**ALCAM, CD166 antigen in Equus caballus**

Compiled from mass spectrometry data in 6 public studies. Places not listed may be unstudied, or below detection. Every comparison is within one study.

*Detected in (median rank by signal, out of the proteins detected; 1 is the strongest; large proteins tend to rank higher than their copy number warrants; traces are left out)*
myofibroblasts; no. 460 of 3200 (1 study)
left ventricle; no. 680 of 4500 (1 study)
endometrium; no. 500 of 2000 (1 study)
right ventricle; no. 860 of 4600 (1 study)
right atrium; no. 910 of 4800 (1 study)
left atrium; no. 900 of 3500 (2 studies, 840 to 950)
superficial digital flexor tendon; no. 1500 of 4600 (1 study)
common digital extensor tendon; no. 1700 of 3800 (1 study)
deep digital flexor tendon; no. 2100 of 3900 (1 study)

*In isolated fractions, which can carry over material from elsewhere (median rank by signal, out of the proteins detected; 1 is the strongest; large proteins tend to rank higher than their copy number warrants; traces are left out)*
blood plasma, depleted of abundant proteins; no. 200 of 930 (1 study)